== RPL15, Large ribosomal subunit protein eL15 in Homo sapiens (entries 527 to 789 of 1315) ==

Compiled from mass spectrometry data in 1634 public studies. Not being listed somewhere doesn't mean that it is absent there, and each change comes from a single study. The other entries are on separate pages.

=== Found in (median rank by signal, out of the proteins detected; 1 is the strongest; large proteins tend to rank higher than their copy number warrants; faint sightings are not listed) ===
- bone marrow leukemic blasts  rank 340 of 2200 (1 study)
- prostate cancer cells  rank 490 of 4500 (4 studies, 130 to 720)
- HBEC3-KT cells  rank 500 of 4600 (1 study)
- differentiated neural progenitor cells  rank 560 of 5900 (1 study)
- BT-20 cells  rank 570 of 6000 (2 studies, 150 to 980)
- IMR-32 cells  rank 410 of 3200 (1 study)
- trophectoderm stem cells  rank 400 of 3000 (1 study)
- liver  rank 510 of 4700 (20 studies, middle half 430 to 770)
- TEX cells  rank 610 of 6800 (1 study)
- myotubes  rank 370 of 2500 (3 studies, 130 to 400)
- ARPE-19 cells  rank 600 of 6600 (2 studies, 260 to 950)
- dental pulp stem cells  rank 490 of 4400 (1 study)
- BPH1 cells  rank 300 of 1600 (1 study)
- amniotic fluid cells  rank 390 of 2700 (1 study)
- cortical organoids  rank 520 of 4800 (5 studies, 380 to 2100)
- SCC13 cells  rank 500 of 4400 (1 study)
- peripheral blood mononuclear cells  rank 590 of 5900 (5 studies, 310 to 2100)
- Caco-2 cells (Homo sapiens with Severe acute respiratory syndrome coronavirus 2)  rank 540 of 5100 (4 studies, 260 to 790)
- lung  rank 440 of 3200 (10 studies, middle half 320 to 730)
- HFFF2 cells (Homo sapiens with Human betaherpesvirus 5)  rank 640 of 6800 (1 study)
- CHLA-266 cells  rank 400 of 2700 (1 study)
- peripheral blood leukemia cells  rank 580 of 5600 (3 studies, 460 to 610)
- SW1990 cells  rank 650 of 7000 (1 study)
- SUM159PT cells  rank 580 of 5600 (6 studies, 170 to 1300)
- UPMD2 cells  rank 440 of 3200 (1 study)
- brown adipocytes  rank 430 of 3100 (1 study)
- amnion  rank 360 of 2100 (1 study)
- hepatocytes  rank 470 of 3500 (7 studies, 380 to 740)
- gastric tumor tissue immune cells  rank 320 of 1600 (1 study)
- endometrial stromal cells  rank 280 of 1300 (1 study)
- SK-N-SH cells (Homo sapiens with Severe acute respiratory syndrome coronavirus 2)  rank 540 of 4600 (1 study)
- skin-derived mast cells  rank 510 of 4100 (1 study)
- GP2d cells  rank 630 of 6200 (1 study)
- trophoblast stem cells  rank 580 of 5200 (2 studies, 120 to 1000)
- KBM-7 cells  rank 710 of 7500 (1 study)
- LGG275 astrocytoma cells  rank 600 of 5300 (1 study)
- enteroids  rank 660 of 6300 (1 study)
- MRC-5 cells (Homo sapiens with Simian adenovirus Y25 with Severe acute respiratory syndrome coronavirus 2)  rank 640 of 5900 (1 study)
- PEER cells  rank 480 of 3400 (1 study)
- intracellular in epithelial cells (Pseudomonas aeruginosa with Homo sapiens)  rank 540 of 4200 (1 study)
- glioblastoma  rank 500 of 3600 (7 studies, 280 to 1000)
- BT12 cells  rank 410 of 2400 (1 study)
- LNCaP-abl cells  rank 360 of 1900 (1 study)
- 3D bone model  rank 490 of 3300 (1 study)
- H4 cells  rank 600 of 5100 (1 study)
- subcutaneous adipose tissue  rank 530 of 3900 (3 studies, 360 to 850)
- CA1 region of hippocampus  rank 620 of 5300 (1 study)
- tonsil  rank 510 of 3600 (2 studies, 500 to 520)
- pheochromocytoma cells  rank 510 of 3600 (1 study)
- peripheral blood AML blasts  rank 640 of 5500 (1 study)
- 3D intestinal model  rank 280 of 1100 (1 study)
- monocytes  rank 460 of 2900 (4 studies, 320 to 620)
- AC16 cells (Homo sapiens with Severe acute respiratory syndrome coronavirus 2)  rank 570 of 4400 (1 study)
- KARPAS-45 cells  rank 500 of 3400 (1 study)
- cardiac fibroblasts  rank 490 of 3200 (2 studies, 470 to 510)
- Tig120 fibroblasts  rank 510 of 3500 (1 study)
- sperm  rank 560 of 4000 (7 studies, 220 to 1200)
- HepaRG cells  rank 410 of 2200 (3 studies, 290 to 450)
- coronary artery endothelial cells  rank 550 of 3900 (4 studies, 290 to 1900)
- sonicate fluid  rank 460 of 2700 (1 study)
- HFFF2 cells  rank 720 of 6700 (1 study)
- HFE145 cells  rank 430 of 2400 (1 study)
- menstrual blood-derived mesenchymal stem cells  rank 320 of 1300 (1 study)
- kidney organoids  rank 560 of 3800 (2 studies, 520 to 600)
- LM3 cells  rank 660 of 5300 (1 study)
- glomeruli  rank 360 of 1600 (3 studies, 140 to 380)
- SNU-C5 cells (Homo sapiens with Escherichia coli)  rank 870 of 9100 (1 study)
- pancreatic duct-like organoids  rank 660 of 5200 (2 studies, 600 to 710)
- GSC456 glioblastoma stem cells  rank 760 of 7000 (1 study)
- umbilical cord blood  rank 430 of 2200 (1 study)
- BJ fibroblasts  rank 460 of 2500 (1 study)
- endometrial organoids  rank 300 of 1100 (1 study)
- ovary  rank 550 of 3600 (2 studies, 550 to 560)
- mammary gland  rank 280 of 950 (1 study)
- TT cells  rank 830 of 8100 (1 study)
- pancreatic cancer cell lines  rank 550 of 3500 (1 study)
- HLE-B3 cells  rank 640 of 4600 (1 study)
- hTERT RPE-1 cells  rank 800 of 7100 (3 studies, 150 to 1500)
- lymph node  rank 430 of 2000 (1 study)
- cancer-associated fibroblasts  rank 780 of 6700 (2 studies, 110 to 1400)
- stem cell-derived cardiomyocyte aggregates  rank 600 of 4000 (1 study)
- RT-112 cells  rank 480 of 2600 (2 studies, 250 to 720)
- pancreatic tumor  rank 690 of 5100 (4 studies, 260 to 1200)
- peripheral blood leukocytes  rank 610 of 4100 (1 study)
- olfactory bulb  rank 560 of 3300 (1 study)
- Ewing sarcoma xenograft tumors (Homo sapiens with Mus musculus)  rank 720 of 5600 (1 study)
- T2 cells  rank 670 of 4700 (1 study)
- 2-cell embryo  rank 760 of 6100 (1 study)
- 3D intestinal model (Homo sapiens with Entamoeba histolytica)  rank 340 of 1200 (1 study)
- 1BR3-hTERT cells  rank 840 of 7400 (1 study)
- SNU-C5 cells  rank 880 of 8000 (1 study)
- pancreatic neuroendocrine neoplasm  rank 820 of 7000 (1 study)
- perirhinal cortex  rank 700 of 4900 (1 study)
- skeletal muscle organoids  rank 300 of 920 (1 study)
- HK-2 cells (Homo sapiens with Severe acute respiratory syndrome coronavirus 2)  rank 660 of 4300 (1 study)
- OE19 cells  rank 570 of 3200 (1 study)
- duodenum  rank 360 of 1300 (2 studies, 240 to 490)
- MKN cells  rank 470 of 2200 (1 study)
- iPSC-derived skeletal muscle cells  rank 340 of 1200 (1 study)
- MSTO-211H spheroids  rank 190 of 360 (1 study)
- hepatocyte spheroids  rank 570 of 3200 (3 studies, 330 to 890)
- iPSC-derived cardioids  rank 690 of 4600 (1 study)
- endothelial cells  rank 520 of 2700 (2 studies, 220 to 830)
- NUGC-4 cells  rank 490 of 2300 (1 study)
- THP-1 macrophages (Homo sapiens with Vaccinia virus)  rank 860 of 7200 (1 study)
- left atrium  rank 740 of 5300 (1 study)
- A549 cells (Homo sapiens with Simian adenovirus Y25 with Severe acute respiratory syndrome coronavirus 2)  rank 820 of 6400 (1 study)
- anterior lens capsule  rank 760 of 5500 (1 study)
- spleen  rank 590 of 3200 (1 study)
- SW480 and SW620 cells  rank 620 of 3700 (1 study)
- LX-2 cells  rank 890 of 7300 (2 studies, 180 to 1600)
- right atrium  rank 760 of 5200 (2 studies, 710 to 800)
- RD cells (Homo sapiens with Enterovirus A71)  rank 530 of 2600 (1 study)
- chronic lymphocytic leukemia cells  rank 670 of 4000 (2 studies, 200 to 1100)
- alveoli  rank 390 of 1400 (1 study)
- mesangial cells  rank 880 of 6800 (1 study)
- circulating osteoprogenitor cells  rank 570 of 2900 (1 study)
- iPSC-derived cortical neurons  rank 790 of 5500 (2 studies, 290 to 1300)
- urothelial cells  rank 930 of 7500 (1 study)
- terminal ileum  rank 420 of 1500 (1 study)
- chorionic villi  rank 360 of 1100 (2 studies, 360 to 370)
- Panc 10.05 cells  rank 800 of 5500 (1 study)
- HFFF-TERT fibroblasts  rank 900 of 6900 (2 studies, 630 to 1200)
- cervical squamous cell carcinoma cells  rank 870 of 6300 (1 study)
- urothelial cells (Homo sapiens with BK polyomavirus)  rank 940 of 7500 (1 study)
- HFFF-TERT fibroblasts (Homo sapiens with Vaccinia virus)  rank 910 of 6900 (2 studies, 720 to 1100)
- NALM-6 cells  rank 990 of 8100 (1 study)
- intestine  rank 540 of 2400 (2 studies, 86 to 980)
- interventricular septum  rank 810 of 5400 (1 study)
- acute myeloid leukemia cells  rank 720 of 4300 (1 study)
- iPSC-derived neural stem cells  rank 430 of 1500 (1 study)
- SUP-T1 cells  rank 570 of 2700 (2 studies, 300 to 850)
- endometrium  rank 700 of 4000 (1 study)
- temporal artery  rank 720 of 4200 (1 study)
- A549 cells (Homo sapiens with Severe acute respiratory syndrome coronavirus 2)  rank 710 of 4100 (4 studies, 250 to 1100)
- liver spheroids  rank 680 of 3700 (2 studies, 530 to 820)
- gingival crevicular fluid (Homo sapiens with microbial community)  rank 550 of 2500 (1 study)
- MKN45 cells  rank 550 of 2400 (1 study)
- RPTEC/TERT1 cells  rank 650 of 3300 (2 studies, 330 to 970)
- gastric tumor tissue  rank 430 of 1500 (1 study)
- BeWo b30 cells  rank 710 of 4000 (1 study)
- proximal tubular epithelial cells  rank 900 of 6400 (1 study)
- neutrophils  rank 710 of 3900 (2 studies, 660 to 760)
- A549-hACE2 cells (Homo sapiens with Severe acute respiratory syndrome coronavirus 2)  rank 920 of 6700 (1 study)
- A549-hACE2 cells  rank 930 of 6700 (1 study)
- CD34+ bone marrow cells  rank 730 of 4100 (1 study)
- brain  rank 760 of 4500 (4 studies, 290 to 1300)
- SiHa cells  rank 430 of 1400 (1 study)
- WPMY-1 cells  rank 640 of 3100 (1 study)
- NUGC cells  rank 550 of 2200 (1 study)
- jejunal mucosa  rank 930 of 6400 (1 study)
- thyroid  rank 520 of 1900 (3 studies, 510 to 700)
- lymphoblastoid cells  rank 700 of 3600 (2 studies, 490 to 920)
- esophagus  rank 680 of 3400 (5 studies, 79 to 1400)
- MDA-MB-436 cells  rank 480 of 1600 (1 study)
- thrombus  rank 570 of 2300 (1 study)
- jejunal enterocytes  rank 930 of 6200 (1 study)
- colon mucosa  rank 720 of 3700 (4 studies, 540 to 1100)
- MDA-MB-435 cells  rank 530 of 2000 (1 study)
- UPMM2 cells  rank 650 of 3000 (1 study)
- anus  rank 600 of 2600 (1 study)
- UPMM3 cells  rank 680 of 3200 (1 study)
- SGBS preadipocytes  rank 610 of 2600 (1 study)
- NCI-H1568 cells  rank 1000 of 7200 (1 study)
- NCI-H292 cells  rank 540 of 2000 (1 study)
- lentoid bodies  rank 1100 of 8700 (1 study)
- breast  rank 570 of 2300 (6 studies, 100 to 1500)
- Huh-7 Lunet cells  rank 630 of 2700 (1 study)
- HFE cells  rank 500 of 1700 (1 study)
- tumor-associated macrophages  rank 830 of 4700 (2 studies, 390 to 1300)
- MDA-MB-231-LM2 cells  rank 910 of 5600 (1 study)
- D283 Med cells  rank 1200 of 9600 (1 study)
- breast lobules  rank 370 of 900 (1 study)
- cancer cell lines  rank 1000 of 6900 (2 studies, 400 to 1600)
- monocyte-derived mature dendritic cells  rank 770 of 3900 (1 study)
- gastric tumor stroma  rank 480 of 1500 (1 study)
- SK-BR-3 cells  rank 920 of 5600 (3 studies, 310 to 1000)
- KMS-34 cells  rank 840 of 4700 (1 study)
- tubulointerstitium  rank 440 of 1300 (1 study)
- LOUCY cells  rank 750 of 3600 (1 study)
- pancreatic tumor epithelium  rank 700 of 3200 (1 study)
- intestinal epithelial cell monolayers  rank 930 of 5500 (1 study)
- MEL202 R625G-DEG cells  rank 1100 of 7900 (1 study)
- monocyte-derived mature dendritic cells (Homo sapiens with Human alphaherpesvirus 2)  rank 790 of 3900 (1 study)
- skin  rank 680 of 2900 (13 studies, middle half 340 to 880)
- paraganglioma  rank 740 of 3500 (1 study)
- kidney  rank 690 of 3000 (9 studies, middle half 630 to 1200)
- HPB-ALL cells  rank 730 of 3200 (1 study)
- N/TERT-1 keratinocytes  rank 1100 of 6900 (1 study)
- renal proximal tubular epithelial cells (Homo sapiens with BK polyomavirus)  rank 1100 of 7500 (1 study)
- heart  rank 760 of 3500 (4 studies, 550 to 800)
- dentate gyrus  rank 900 of 4900 (1 study)
- COR-L24 cells  rank 1200 of 8500 (1 study)
- HK-2 cells  rank 890 of 4600 (2 studies, 160 to 1600)
- lung fibroblasts on scaffold  rank 260 of 390 (1 study)
- glomerulus  rank 560 of 1800 (4 studies, 230 to 570)
- upper respiratory tract swabs (Homo sapiens with Severe acute respiratory syndrome coronavirus 2)  rank 460 of 1200 (1 study)
- renal proximal tubular epithelial cells  rank 1100 of 7500 (1 study)
- dermal microvascular endothelial cells  rank 1100 of 6700 (2 studies, 110 to 2000)
- air-liquid interface bronchial epithelial cultures (Homo sapiens with Rhinovirus C)  rank 580 of 1900 (1 study)
- visceral adipose tissue  rank 640 of 2400 (2 studies, 580 to 700)
- internal thoracic artery endothelial cells  rank 730 of 3000 (1 study)
- brainstem  rank 840 of 4000 (1 study)
- high-grade glioma  rank 780 of 3500 (2 studies, 590 to 980)
- femoral artery  rank 810 of 3600 (1 study)
- RERF-LC-KJ cells  rank 760 of 3300 (1 study)
- cervix  rank 290 of 460 (1 study)
- SNU-423 cells  rank 1100 of 6600 (1 study)
- liver microtissues  rank 490 of 1300 (1 study)
- aortic valve  rank 840 of 3800 (1 study)
- urothelial tumor cells  rank 830 of 3700 (1 study)
- articular cartilage  rank 340 of 630 (3 studies, 270 to 840)
- adipocytes  rank 840 of 3700 (2 studies, 640 to 1000)
- 451Lu cells  rank 870 of 4000 (1 study)
- trigeminal ganglion  rank 660 of 2300 (1 study)
- monocyte-derived mature dendritic cells (Homo sapiens with Human alphaherpesvirus 1)  rank 870 of 3900 (1 study)
- MOLT-4 cells  rank 1000 of 5600 (2 studies, 500 to 1600)
- NB1 cells  rank 1300 of 8300 (2 studies, 53 to 2500)
- HCC38 cells  rank 440 of 960 (1 study)
- left ventricle myocardium  rank 750 of 2800 (1 study)
- kidney tubulointerstitium  rank 1200 of 6800 (1 study)
- Hep3B2.1-7 cells  rank 1200 of 6600 (1 study)
- skeletal muscle myotubes  rank 840 of 3400 (2 studies, 480 to 1200)
- breast milk  rank 310 of 460 (1 study)
- hepatic progenitor cells  rank 840 of 3400 (1 study)
- metastatic tumor  rank 660 of 2100 (1 study)
- carotid atherosclerotic plaque  rank 800 of 3000 (2 studies, 790 to 800)
- muscle-tendon tissue  rank 790 of 3000 (1 study)
- right atrial appendage  rank 910 of 3900 (1 study)
- 92-1 cells  rank 790 of 2900 (1 study)
- VM-Cub-1 cells  rank 710 of 2400 (1 study)
- urinary bladder  rank 810 of 3100 (2 studies, 730 to 880)
- retina  rank 940 of 4100 (2 studies, 510 to 1400)
- urothelial tumoroids  rank 910 of 3800 (1 study)
- occipital artery  rank 970 of 4200 (1 study)
- glioblastoma tumor  rank 850 of 3100 (1 study)
- oocytes  rank 660 of 1900 (1 study)
- ocular surface  rank 610 of 1600 (1 study)
- ileal surface epithelium  rank 500 of 1100 (1 study)
- colon submucosa/wall  rank 840 of 3000 (1 study)
- ovarian clear cell carcinoma cells  rank 1200 of 6100 (1 study)
- meninges  rank 810 of 2800 (2 studies, 330 to 1300)
- embryoid bodies  rank 1300 of 7200 (1 study)
- left ventricle  rank 1100 of 5000 (5 studies, 650 to 1200)
- gingiva  rank 590 of 1400 (1 study)
- blood  rank 910 of 3400 (1 study)
- ileum  rank 930 of 3500 (1 study)
- hippocampus  rank 1100 of 4700 (2 studies, 740 to 1400)
- iPSC-derived podocytes  rank 930 of 3400 (1 study)
- iPSC-derived neural stem cells (Homo sapiens with Dengue virus)  rank 620 of 1500 (1 study)
- fibroblasts (Homo sapiens with Murine respirovirus)  rank 1400 of 7300 (1 study)
- iPSC-derived neural stem cells (Homo sapiens with Zika virus)  rank 620 of 1500 (1 study)
- WaGa cells (Homo sapiens with Merkel cell polyomavirus)  rank 1000 of 4200 (1 study)
- monocyte-derived dendritic cells  rank 760 of 2100 (1 study)
- cerebral cortex  rank 1200 of 5500 (5 studies, 660 to 1800)
- mitral valve  rank 900 of 3000 (1 study)
- SW1710 cells  rank 840 of 2500 (1 study)
- kidney cortex  rank 940 of 3100 (3 studies, 61 to 940)
- HFFF-TERT fibroblasts (Homo sapiens with Human betaherpesvirus 5)  rank 1400 of 7000 (2 studies, 1300 to 1500)
- mature monocyte-derived dendritic cells (Homo sapiens with human herpesvirus 2)  rank 1000 of 3800 (1 study)
- premotor cortex  rank 1000 of 3700 (1 study)
- mature monocyte-derived dendritic cells  rank 1100 of 3800 (1 study)
- OCI-Ly1 cells  rank 1500 of 7900 (1 study)